## Importin 7 (Ipo7), Rattus norvegicus [D4AE96]

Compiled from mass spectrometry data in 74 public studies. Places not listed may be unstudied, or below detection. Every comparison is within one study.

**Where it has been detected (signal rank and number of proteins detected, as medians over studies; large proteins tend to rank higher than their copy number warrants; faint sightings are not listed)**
- primitive heart tube [rank 560 of 7100 (1 study)]
- cardiac fibroblasts [rank 360 of 2800 (1 study)]
- heart primordium [rank 580 of 7200 (1 study)]
- INS-1E cells [rank 550 of 6300 (2 studies, 500 to 600)]
- RCS cells [rank 410 of 3400 (1 study)]
- neurointermediate lobe of pituitary [rank 630 of 7400 (2 studies, 550 to 700)]
- astrocytes [rank 460 of 3700 (1 study)]
- cardiomyocyte-neuron co-culture [rank 390 of 2500 (1 study)]
- cultured neuronal cells [rank 830 of 6300 (1 study)]
- PC12 cells [rank 670 of 3700 (2 studies, 540 to 790)]
- NR8383 cells [rank 850 of 6000 (1 study)]
- biotube graft [rank 520 of 1600 (1 study)]
- cerebellar white matter [rank 980 of 4900 (1 study)]
- ovary [rank 700 of 2400 (1 study)]
- spinal cord [rank 1200 of 6700 (2 studies, 540 to 1900)]
- right atrium [rank 1200 of 5700 (1 study)]
- left ventricle [rank 1100 of 5400 (1 study)]
- cortical neurons [rank 910 of 3300 (2 studies, 710 to 1100)]
- cerebellum molecular layer [rank 1100 of 5100 (1 study)]
- medial amygdala [rank 1100 of 4500 (1 study)]
- left atrium [rank 1200 of 5600 (1 study)]
- Sertoli cells [rank 1100 of 4400 (1 study)]
- hippocampus [rank 1100 of 4400 (9 studies, middle half 870 to 1400)]
- spermatids [rank 1100 of 4200 (1 study)]
- spermatocytes [rank 1100 of 4300 (1 study)]
- medial prefrontal cortex [rank 1200 of 4500 (1 study)]
- heart left ventricle [rank 1100 of 3300 (4 studies, 770 to 1400)]
- right ventricle [rank 1400 of 5300 (1 study)]
- cerebral cortex [rank 1200 of 3900 (1 study)]
- frontal cortex [rank 1500 of 5800 (2 studies, 1400 to 1500)]
- neocortex [rank 1100 of 3300 (1 study)]
- lung [rank 1700 of 7600 (2 studies, 1500 to 1900)]
- skeletal muscle [rank 1200 of 3400 (1 study)]
- cardiomyocytes [rank 1300 of 4000 (3 studies, 300 to 1500)]
- thymus [rank 1300 of 3800 (1 study)]
- nucleus accumbens [rank 1700 of 5900 (2 studies, 1400 to 1900)]
- heart [rank 1500 of 4500 (6 studies, 1300 to 2200)]
- trigeminal ganglion [rank 1500 of 4800 (1 study)]
- prostate [rank 1400 of 3900 (1 study)]
- testis [rank 1600 of 4400 (2 studies, 1400 to 1700)]
- blood [rank 890 of 1400 (1 study)]
- brain [rank 1500 of 3300 (5 studies, 1400 to 2200)]
- INS-1 cells [rank 1800 of 5000 (1 study)]
- kidney tubules [rank 2100 of 5900 (1 study)]
- R28 cells [rank 1800 of 4200 (1 study)]
- primary hepatocytes [rank 1300 of 2200 (1 study)]
- oligodendrocyte precursor cells [rank 1700 of 3400 (1 study)]
- kidney [rank 2600 of 7300 (3 studies, 2100 to 3100)]
- liver [rank 2000 of 3900 (4 studies, 1300 to 2300)]
- submandibular gland [rank 2400 of 4700 (1 study)]
- bone marrow mesenchymal stromal cells [rank 3200 of 7300 (1 study)]
- glomerulus [rank 3100 of 6200 (1 study)]
- atrial cardiomyocytes [rank 2700 of 4400 (1 study)]

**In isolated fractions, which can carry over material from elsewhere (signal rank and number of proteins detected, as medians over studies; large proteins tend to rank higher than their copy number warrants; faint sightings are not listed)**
- L6 myoblasts, membranes [rank 320 of 6200 (1 study)]
- INS-1E cells, cytoplasm [rank 340 of 6800 (1 study)]
- INS-1E cells, nucleus [rank 880 of 9300 (1 study)]
- cultured neuronal cells, culture medium [rank 560 of 2900 (1 study)]
- liver, microsomes [rank 1300 of 5400 (1 study)]
- INS-1E cells, membranes [rank 2000 of 9300 (1 study)]
- frontal cortex, synaptosomes [rank 1800 of 6700 (1 study)]

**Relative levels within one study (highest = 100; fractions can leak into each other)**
- fractions of INS-1E cells: cytoplasm 100, nucleus 40, whole 39, membranes 9

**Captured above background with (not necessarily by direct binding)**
- PDE3A1-mCherry pull-down vs mCherry alone [RFP-Trap pull-downs from neonatal rat ventricular myocytes]: quantified only in PDE3A1 bait (n=3)

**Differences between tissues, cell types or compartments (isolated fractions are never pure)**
- defect callus with scaffold vs contralateral bone, diabetic rats, 21 days [femoral bone tissue of rats]: 1.4-fold lower (n=4)
- cytoplasm vs total lysate [Rattus norvegicus INS-1E cells]: 1.9-fold higher (n=3)
- membrane fraction vs total lysate [Rattus norvegicus INS-1E cells]: 5.3-fold lower (n=3)
- tubules vs glomeruli, after ex vivo perifusion [Rattus norvegicus]: 2.9-fold higher (n=3)
- leg muscle vs kidney [Rattus norvegicus]: 1.8-fold higher (n=4)
- testis vs liver [Rattus norvegicus]: 2.7-fold higher (n=3)